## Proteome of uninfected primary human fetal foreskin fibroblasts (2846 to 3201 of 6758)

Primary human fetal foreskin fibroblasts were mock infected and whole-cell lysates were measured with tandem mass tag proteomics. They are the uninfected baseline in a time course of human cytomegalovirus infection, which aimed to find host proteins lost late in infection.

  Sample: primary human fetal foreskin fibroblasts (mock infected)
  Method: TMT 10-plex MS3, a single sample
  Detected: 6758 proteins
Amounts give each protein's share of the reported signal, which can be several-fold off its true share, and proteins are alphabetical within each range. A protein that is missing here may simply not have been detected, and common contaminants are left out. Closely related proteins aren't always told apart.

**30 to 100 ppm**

| gene | description |
| --- | --- |
| AARS2 | Alanine--tRNA ligase, mitochondrial |
| AASDHPPT | L-aminoadipate-semialdehyde dehydrogenase-phosphopantetheinyl transferase |
| ABCD1 | ATP-binding cassette sub-family D member 1 |
| ABRAXAS2 | BRISC complex subunit Abraxas 2 |
| ACBD5 | Acyl-CoA-binding domain-containing protein 5 |
| ACOT13 | Acyl-coenzyme A thioesterase 13 |
| ACSF2 | Medium-chain acyl-CoA ligase ACSF2, mitochondrial |
| ACSS2 | Acetyl-coenzyme A synthetase, cytoplasmic |
| ACTR1A | Alpha-centractin |
| ADGRE5 | Adhesion G protein-coupled receptor E5 |
| ADI1 | Acireductone dioxygenase |
| AGPAT3 | 1-acyl-sn-glycerol-3-phosphate acyltransferase gamma |
| AKAP17A | A-kinase anchor protein 17A |
| ALAD | Delta-aminolevulinic acid dehydratase |
| AMOTL2 | Angiomotin-like protein 2 |
| AMPD3 | AMP deaminase 3 |
| ANKRD13A | Ankyrin repeat domain-containing protein 13A |
| ANKRD28 | Serine/threonine-protein phosphatase 6 regulatory ankyrin repeat subunit A |
| APAF1 | Apoptotic protease-activating factor 1 |
| APOOL | MICOS complex subunit MIC27 |
| APTX | Aprataxin |
| ARF4 | ADP-ribosylation factor 4 |
| ARFGAP2 | ADP-ribosylation factor GTPase-activating protein 2 |
| ARGLU1 | Arginine and glutamate-rich protein 1 |
| ARHGAP18 | Rho GTPase-activating protein 18 |
| ARRB1 | Beta-arrestin-1 |
| ARSA | Arylsulfatase A |
| ASCC2 | Activating signal cointegrator 1 complex subunit 2 |
| ATG16L1 | Autophagy-related protein 16-1 |
| ATP6V0D1 | V-type proton ATPase subunit d 1 |
| B3GLCT | Beta-1,3-glucosyltransferase |
| BAG6 | Large proline-rich protein BAG6 |
| BCAP29 | B-cell receptor-associated protein 29 |
| BCL2L13 | Bcl-2-like protein 13 |
| BMP2K | BMP-2-inducible protein kinase |
| BPHL | Serine hydrolase BPHL |
| BPNT1 | 3'(2'),5'-bisphosphate nucleotidase 1 |
| BRF1 | Transcription factor IIIB 90 kDa subunit |
| BROX | BRO1 domain-containing protein BROX |
| C1S | Complement C1s subcomponent |
| C3orf38 | Uncharacterized protein C3orf38 |
| CALCOCO2 | Calcium-binding and coiled-coil domain-containing protein 2 |
| CALHM5 | Calcium homeostasis modulator protein 5 |
| CARMIL1 | F-actin-uncapping protein LRRC16A |
| CC2D1A | Coiled-coil and C2 domain-containing protein 1A |
| CCDC22 | Coiled-coil domain-containing protein 22 |
| CD151 | CD151 antigen |
| CD59 | CD59 glycoprotein |
| CD99L2 | CD99 antigen-like protein 2 |
| CDK13 | Cyclin-dependent kinase 13 |
| CDK17 | Cyclin-dependent kinase 17 |
| CENPB | Major centromere autoantigen B |
| CENPV | Centromere protein V |
| CGGBP1 | CGG triplet repeat-binding protein 1 |
| CHAF1A | Chromatin assembly factor 1 subunit A |
| CHAF1B | Chromatin assembly factor 1 subunit B |
| CHMP3 | Charged multivesicular body protein 3 |
| CHUK | Inhibitor of nuclear factor kappa-B kinase subunit alpha |
| CMBL | Carboxymethylenebutenolidase homolog |
| CNBP | CCHC-type zinc finger nucleic acid binding protein |
| CNOT3 | CCR4-NOT transcription complex subunit 3 |
| CNOT4 | CCR4-NOT transcription complex subunit 4 |
| CNOT9 | CCR4-NOT transcription complex subunit 9 |
| CNPY2 | Protein canopy homolog 2 |
| CNPY4 | Protein canopy homolog 4 |
| COG2 | Conserved oligomeric Golgi complex subunit 2 |
| COG4 | Conserved oligomeric Golgi complex subunit 4 |
| COPZ1 | Coatomer subunit zeta-1 |
| COPZ2 | Coatomer subunit zeta-2 |
| CPNE2 | Copine-2 |
| CPQ | Carboxypeptidase Q |
| CRIM1 | Cysteine-rich motor neuron 1 protein |
| CSK | Tyrosine-protein kinase CSK |
| CSNK2A2 | Casein kinase II subunit alpha' |
| CSNK2B | Casein kinase II subunit beta |
| CTBP1 | C-terminal-binding protein 1 |
| CXCL12 | Stromal cell-derived factor 1 |
| CYP27A1 | Sterol 26-hydroxylase, mitochondrial |
| DCP1A | mRNA-decapping enzyme 1A |
| DDX20 | Probable ATP-dependent RNA helicase DDX20 |
| DDX47 | Probable ATP-dependent RNA helicase DDX47 |
| DECR2 | Peroxisomal 2,4-dienoyl-CoA reductase [(3E)-enoyl-CoA-producing] |
| DGCR8 | Microprocessor complex subunit DGCR8 |
| DHRS4 | Dehydrogenase/reductase SDR family member 4 |
| DIABLO | Diablo IAP-binding mitochondrial protein |
| DIS3L2 | DIS3-like exonuclease 2 |
| DNAJC2 | DnaJ homolog subfamily C member 2 |
| DNASE2 | Deoxyribonuclease-2-alpha |
| DOCK11 | Dedicator of cytokinesis protein 11 |
| DTNA | Dystrobrevin alpha |
| DUT | Deoxyuridine 5'-triphosphate nucleotidohydrolase, mitochondrial |
| ECHDC1 | Ethylmalonyl-CoA decarboxylase |
| EGLN1 | Egl nine homolog 1 |
| EIF2B2 | Translation initiation factor eIF2B subunit beta |
| ELP1 | Elongator complex protein 1 |
| ELP2 | Elongator complex protein 2 |
| ENPP1 | Ectonucleotide pyrophosphatase/phosphodiesterase family member 1 |
| EP400 | E1A-binding protein p400 |
| ERCC2 | General transcription and DNA repair factor IIH helicase subunit XPD |
| ERGIC1 | Endoplasmic reticulum-Golgi intermediate compartment protein 1 |
| ERH | Enhancer of rudimentary homolog |
| ESF1 | ESF1 homolog |
| EXD2 | Exonuclease 3'-5' domain-containing protein 2 |
| EXOSC8 | Exosome complex component RRP43 |
| FAM118B | Protein FAM118B |
| FAM162A | Protein FAM162A |
| FAS | Tumor necrosis factor receptor superfamily member 6 |
| FDFT1 | Squalene synthase |
| FHL3 | Four and a half LIM domains protein 3 |
| FIS1 | Mitochondrial fission 1 protein |
| FMNL3 | Formin-like protein 3 |
| FMR1 | Fragile X messenger ribonucleoprotein 1 |
| FTSJ1 | tRNA (cytidine(32)/guanosine(34)-2'-O)-methyltransferase |
| GAPVD1 | GTPase-activating protein and VPS9 domain-containing protein 1 |
| GDAP2 | Ganglioside-induced differentiation-associated protein 2 |
| GIPC1 | PDZ domain-containing protein GIPC1 |
| GNB4 | Guanine nucleotide-binding protein subunit beta-4 |
| GNL3L | Guanine nucleotide-binding protein-like 3-like protein |
| GPT2 | Alanine aminotransferase 2 |
| GRIPAP1 | GRIP1-associated protein 1 |
| GRWD1 | Glutamate-rich WD repeat-containing protein 1 |
| GTF2B | Transcription initiation factor IIB |
| GTF2H1 | General transcription factor IIH subunit 1 |
| GTPBP1 | GTP-binding protein 1 |
| GUF1 | Translation factor GUF1, mitochondrial |
| GUSB | Beta-glucuronidase |
| HAT1 | Histone acetyltransferase type B catalytic subunit |
| HDHD5 | Haloacid dehalogenase-like hydrolase domain-containing 5 |
| HEBP1 | Heme-binding protein 1 |
| HEBP2 | Heme-binding protein 2 |
| HLA-B | HLA class I histocompatibility antigen, B alpha chain |
| HMGCL | Hydroxymethylglutaryl-CoA lyase, mitochondrial |
| INTS1 | Integrator complex subunit 1 |
| INTS9 | Integrator complex subunit 9 |
| ISY1 | Pre-mRNA-splicing factor ISY1 homolog |
| JMJD1C | Probable JmjC domain-containing histone demethylation protein 2C |
| JPT2 | Jupiter microtubule associated homolog 2 |
| KHDRBS3 | KH domain-containing, RNA-binding, signal transduction-associated protein 3 |
| KIF1C | Kinesin-like protein KIF1C |
| KIF4A | Chromosome-associated kinesin KIF4A |
| L3HYPDH | Trans-3-hydroxy-L-proline dehydratase |
| LARP6 | La-related protein 6 |
| LIMD1 | LIM domain-containing protein 1 |
| LNPK | Endoplasmic reticulum junction formation protein lunapark |
| LOX | Protein-lysine 6-oxidase |
| LPCAT2 | Lysophosphatidylcholine acyltransferase 2 |
| LPIN1 | Phosphatidate phosphatase LPIN1 |
| LSM4 | U6 snRNA-associated Sm-like protein LSm4 |
| LZTFL1 | Leucine zipper transcription factor-like protein 1 |
| MAP1LC3B | Microtubule-associated protein 1 light chain 3 beta |
| MAP3K20 | Mitogen-activated protein kinase kinase kinase 20 |
| MAP7D1 | MAP7 domain-containing protein 1 |
| MAT2B | Methionine adenosyltransferase 2 subunit beta |
| MCCC1 | Methylcrotonoyl-CoA carboxylase subunit alpha, mitochondrial |
| MCEE | Methylmalonyl-CoA epimerase, mitochondrial |
| MCM3AP | Germinal-center associated nuclear protein |
| MCUR1 | Mitochondrial calcium uniporter regulator 1 |
| MEAK7 | MTOR-associated protein MEAK7 |
| METAP2 | Methionine aminopeptidase 2 |
| MFAP1 | Microfibrillar-associated protein 1 |
| MGAT1 | Alpha-1,3-mannosyl-glycoprotein 2-beta-N-acetylglucosaminyltransferase |
| MGAT2 | Alpha-1,6-mannosyl-glycoprotein 2-beta-N-acetylglucosaminyltransferase |
| MGME1 | Mitochondrial genome maintenance exonuclease 1 |
| MIF | Macrophage migration inhibitory factor |
| MRPL12 | Large ribosomal subunit protein bL12m |
| MRPL13 | Large ribosomal subunit protein uL13m |
| MRPL17 | Large ribosomal subunit protein bL17m |
| MRPL24 | Large ribosomal subunit protein uL24m |
| MRPL28 | Large ribosomal subunit protein bL28m |
| MRPS35 | Small ribosomal subunit protein mS35 |
| MRPS7 | Small ribosomal subunit protein uS7m |
| MRRF | Ribosome-recycling factor, mitochondrial |
| MT1H | Metallothionein-1H |
| MTHFS | 5-formyltetrahydrofolate cyclo-ligase |
| MTMR1 | Phosphatidylinositol-3-phosphate phosphatase MTMR1 |
| MTX1 | Metaxin-1 |
| MVK | Mevalonate kinase |
| MYCBP | c-Myc-binding protein |
| MYO10 | Unconventional myosin-X |
| NACC1 | Nucleus accumbens-associated protein 1 |
| NAGA | Alpha-N-acetylgalactosaminidase |
| NBN | Nibrin |
| NCAPD3 | Condensin-2 complex subunit D3 |
| NCS1 | Neuronal calcium sensor 1 |
| NCSTN | Nicastrin |
| NDST1 | Bifunctional heparan sulfate N-deacetylase/N-sulfotransferase 1 |
| NDUFA7 | NADH dehydrogenase [ubiquinone] 1 alpha subcomplex subunit 7 |
| NDUFB4 | NADH dehydrogenase [ubiquinone] 1 beta subcomplex subunit 4 |
| NDUFB6 | NADH dehydrogenase [ubiquinone] 1 beta subcomplex subunit 6 |
| NDUFB7 | NADH dehydrogenase [ubiquinone] 1 beta subcomplex subunit 7 |
| NDUFS4 | NADH dehydrogenase [ubiquinone] iron-sulfur protein 4, mitochondrial |
| NDUFS6 | NADH dehydrogenase [ubiquinone] iron-sulfur protein 6, mitochondrial |
| NDUFS7 | NADH dehydrogenase [ubiquinone] iron-sulfur protein 7, mitochondrial |
| NECAP2 | Adaptin ear-binding coat-associated protein 2 |
| NENF | Neudesin |
| NIPSNAP1 | Protein NipSnap homolog 1 |
| NIPSNAP3A | Protein NipSnap homolog 3A |
| NKTR | NK-tumor recognition protein |
| NMT2 | Glycylpeptide N-tetradecanoyltransferase 2 |
| NOC4L | Nucleolar complex protein 4 homolog |
| NOP53 | Ribosome biogenesis protein NOP53 |
| NUB1 | NEDD8 ultimate buster 1 |
| NUDCD3 | NudC domain-containing protein 3 |
| NUP58 | Nucleoporin p58/p45 |
| OAS3 | 2'-5'-oligoadenylate synthase 3 |
| OCIAD1 | OCIA domain-containing protein 1 |
| OCIAD2 | OCIA domain-containing protein 2 |
| OSBPL11 | Oxysterol-binding protein-related protein 11 |
| OSGEP | tRNA N6-adenosine threonylcarbamoyltransferase |
| OSMR | Oncostatin-M-specific receptor subunit beta |
| OTUB1 | Ubiquitin thioesterase OTUB1 |
| PAIP1 | Polyadenylate-binding protein-interacting protein 1 |
| PCYT1A | Choline-phosphate cytidylyltransferase A |
| PDCD10 | Programmed cell death protein 10 |
| PDCD4 | Programmed cell death protein 4 |
| PDE5A | cGMP-specific 3',5'-cyclic phosphodiesterase |
| PGRMC1 | Membrane-associated progesterone receptor component 1 |
| PHF2 | Lysine-specific demethylase PHF2 |
| PHF6 | PHD finger protein 6 |
| PHIP | PH-interacting protein |
| PIN4 | Peptidyl-prolyl cis-trans isomerase NIMA-interacting 4 |
| PLEKHO2 | Pleckstrin homology domain-containing family O member 2 |
| POGZ | Pogo transposable element with ZNF domain |
| POLDIP2 | Polymerase delta-interacting protein 2 |
| POLR1E | DNA-directed RNA polymerase I subunit RPA49 |
| POLR2C | DNA-directed RNA polymerase II subunit RPB3 |
| POLRMT | DNA-directed RNA polymerase, mitochondrial |
| PPIG | Peptidyl-prolyl cis-trans isomerase G |
| PPM1A | Protein phosphatase 1A |
| PPP3CA | Protein phosphatase 3 catalytic subunit alpha |
| PRKAR1B | cAMP-dependent protein kinase type I-beta regulatory subunit |
| PRKD1 | Serine/threonine-protein kinase D1 |
| PRORP | Mitochondrial ribonuclease P catalytic subunit |
| PSMB1 | Proteasome subunit beta type-1 |
| PSMB4 | Proteasome subunit beta type-4 |
| PTGS2 | Prostaglandin G/H synthase 2 |
| PTMA | Prothymosin alpha |
| PTPN2 | Tyrosine-protein phosphatase non-receptor type 2 |
| PTRH2 | Peptidyl-tRNA hydrolase 2, mitochondrial |
| RABGGTA | Geranylgeranyl transferase type-2 subunit alpha |
| RABL3 | Rab-like protein 3 |
| RANBP6 | Ran-binding protein 6 |
| RBM12B | RNA-binding protein 12B |
| RBM6 | RNA-binding protein 6 |
| RBM8A | RNA-binding protein 8A |
| RBMS3 | RNA-binding motif, single-stranded-interacting protein 3 |
| RBPJ | Recombining binding protein suppressor of hairless |
| RELA | Transcription factor p65 |
| RFC4 | Replication factor C subunit 4 |
| RIGI | Antiviral innate immune response receptor RIG-I |
| RIOK1 | Serine/threonine-protein kinase RIO1 |
| RMDN1 | Regulator of microtubule dynamics protein 1 |
| RMDN3 | Regulator of microtubule dynamics protein 3 |
| RNASET2 | Ribonuclease T2 |
| RNF13 | E3 ubiquitin-protein ligase RNF13 |
| ROBO1 | Roundabout homolog 1 |
| RP2 | Protein XRP2 |
| RPL22 | Large ribosomal subunit protein eL22 |
| RPL22L1 | Ribosomal protein eL22-like |
| RPS15 | Small ribosomal subunit protein uS19 |
| RPS28 | Small ribosomal subunit protein eS28 |
| RPUSD2 | Pseudouridylate synthase RPUSD2 |
| RUFY2 | RUN and FYVE domain-containing protein 2 |
| SARS2 | Serine--tRNA ligase, mitochondrial |
| SASH1 | SAM and SH3 domain-containing protein 1 |
| SCAF11 | Protein SCAF11 |
| SCAMP1 | Secretory carrier-associated membrane protein 1 |
| SCRN1 | Secernin-1 |
| SDC4 | Syndecan-4 |
| SDF2L1 | Stromal cell-derived factor 2-like protein 1 |
| SEC11A | Signal peptidase complex catalytic subunit SEC11A |
| SEC14L2 | SEC14-like protein 2 |
| SETD2 | Histone-lysine N-methyltransferase SETD2 |
| SETDB1 | Histone-lysine N-methyltransferase SETDB1 |
| SF3B6 | Splicing factor 3B subunit 6 |
| SH3BP1 | SH3 domain-binding protein 1 |
| SIL1 | Nucleotide exchange factor SIL1 |
| SIN3A | Paired amphipathic helix protein Sin3a |
| SLC25A20 | Mitochondrial carnitine/acylcarnitine carrier protein |
| SLC30A9 | Proton-coupled zinc antiporter SLC30A9, mitochondrial |
| SLC38A10 | Solute carrier family 38 member 10 |
| SLC9A1 | Sodium/hydrogen exchanger 1 |
| SLIT2 | Slit homolog 2 protein |
| SMAP2 | Stromal membrane-associated protein 2 |
| SMARCB1 | SWI/SNF-related matrix-associated actin-dependent regulator of chromatin subfamily B member 1 |
| SMARCD1 | SWI/SNF-related matrix-associated actin-dependent regulator of chromatin subfamily D member 1 |
| SMARCE1 | SWI/SNF-related matrix-associated actin-dependent regulator of chromatin subfamily E member 1 |
| SMURF1 | E3 ubiquitin-protein ligase SMURF1 |
| SNRNP27 | U4/U6.U5 small nuclear ribonucleoprotein 27 kDa protein |
| SNRNP40 | U5 small nuclear ribonucleoprotein 40 kDa protein |
| SNRPB2 | U2 small nuclear ribonucleoprotein B'' |
| SNRPD3 | Small nuclear ribonucleoprotein Sm D3 |
| SNRPG | Small nuclear ribonucleoprotein G |
| SPATS2 | Spermatogenesis-associated serine-rich protein 2 |
| SPRYD4 | SPRY domain-containing protein 4 |
| SRA1 | Steroid receptor RNA activator 1 |
| SRCAP | Helicase SRCAP |
| SRFBP1 | Serum response factor-binding protein 1 |
| SRPK1 | SRSF protein kinase 1 |
| SRSF6 | Serine/arginine-rich splicing factor 6 |
| STAT5A | Signal transducer and activator of transcription 5A |
| STK4 | Serine/threonine-protein kinase 4 |
| STX4 | Syntaxin-4 |
| SULF1 | Extracellular sulfatase Sulf-1 |
| SUMF2 | Inactive C-alpha-formylglycine-generating enzyme 2 |
| SUN1 | SUN domain-containing protein 1 |
| TANC1 | Protein TANC1 |
| TAP2 | Antigen peptide transporter 2 |
| TBC1D13 | TBC1 domain family member 13 |
| TCEA1 | Transcription elongation factor A protein 1 |
| TCF12 | Transcription factor 12 |
| TCF20 | Transcription factor 20 |
| TERF2IP | Telomeric repeat-binding factor 2-interacting protein 1 |
| THBS2 | Thrombospondin-2 |
| THYN1 | Thymocyte nuclear protein 1 |
| TIMP2 | Metalloproteinase inhibitor 2 |
| TM9SF4 | Transmembrane 9 superfamily member 4 |
| TMEM109 | Voltage-gated monoatomic cation channel TMEM109 |
| TMEM185B | Transmembrane protein 185B |
| TMEM192 | Transmembrane protein 192 |
| TMEM263 | Transmembrane protein 263 |
| TMX1 | Thioredoxin-related transmembrane protein 1 |
| TOR1B | Torsin-1B |
| TPMT | Thiopurine S-methyltransferase |
| TRAPPC11 | Trafficking protein particle complex subunit 11 |
| TRIM3 | Tripartite motif-containing protein 3 |
| TRMT1L | tRNA (guanine(27)-N(2))-dimethyltransferase |
| TRMT2A | tRNA (uracil-5-)-methyltransferase homolog A |
| TSN | Translin |
| TSNAX | Translin-associated protein X |
| TUBGCP2 | Gamma-tubulin complex component 2 |
| TXNDC17 | Thioredoxin domain-containing protein 17 |
| UBE2H | Ubiquitin-conjugating enzyme E2 H |
| UBL5 | Ubiquitin-like protein 5 |
| UCHL3 | Ubiquitin carboxyl-terminal hydrolase isozyme L3 |
| UFC1 | Ubiquitin-fold modifier-conjugating enzyme 1 |
| USP11 | Ubiquitin carboxyl-terminal hydrolase 11 |
| USP13 | Ubiquitin carboxyl-terminal hydrolase 13 |
| USP34 | Ubiquitin carboxyl-terminal hydrolase 34 |
| USP36 | Ubiquitin carboxyl-terminal hydrolase 36 |
| VASN | Vasorin |
| VAT1L | Synaptic vesicle membrane protein VAT-1 homolog-like |
| VPS33B | Vacuolar protein sorting-associated protein 33B |
| VPS36 | Vacuolar protein-sorting-associated protein 36 |
| VPS4A | Vacuolar protein sorting-associated protein 4A |
| VPS8 | Vacuolar protein sorting-associated protein 8 homolog |
| VRK2 | Serine/threonine-protein kinase VRK2 |
| WIPF1 | WAS/WASL-interacting protein family member 1 |
| WTAP | Pre-mRNA-splicing regulator WTAP |
| XRCC1 | DNA repair protein XRCC1 |
| ZC2HC1A | Zinc finger C2HC domain-containing protein 1A |
| ZFC3H1 | Zinc finger C3H1 domain-containing protein |
| ZFP36L1 | mRNA decay activator protein ZFP36L1 |
| ZMAT2 | Zinc finger matrin-type protein 2 |
| ZMYM4 | Zinc finger MYM-type protein 4 |
| ZNF451 | E3 SUMO-protein ligase ZNF451 |